**Macaca mulatta S100B – Protein S100**

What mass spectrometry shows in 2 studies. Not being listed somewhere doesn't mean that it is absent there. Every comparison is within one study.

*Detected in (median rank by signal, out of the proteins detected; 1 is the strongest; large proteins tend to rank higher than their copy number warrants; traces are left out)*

- primary visual cortex [no. 18 of 1200 (1 study)]
- dorsolateral prefrontal cortex [no. 21 of 1100 (1 study)]
- entorhinal cortex [no. 84 of 1300 (1 study)]
- hippocampus [no. 260 of 5800 (1 study)]
- hypothalamus [no. 280 of 6100 (1 study)]
- supramarginal gyrus [no. 650 of 6200 (1 study)]
- frontal pole [no. 1400 of 6000 (1 study)]
- superior temporal gyrus [no. 1600 of 6000 (1 study)]
- skin of back [no. 2400 of 5300 (1 study)]
- carotid artery [no. 2400 of 4500 (1 study)]
- thyroid gland [no. 2600 of 5000 (1 study)]
- fallopian tube [no. 3400 of 6400 (1 study)]
- duodenum [no. 3500 of 5900 (1 study)]
- stomach [no. 3900 of 6600 (1 study)]
- adrenal gland [no. 4300 of 7100 (1 study)]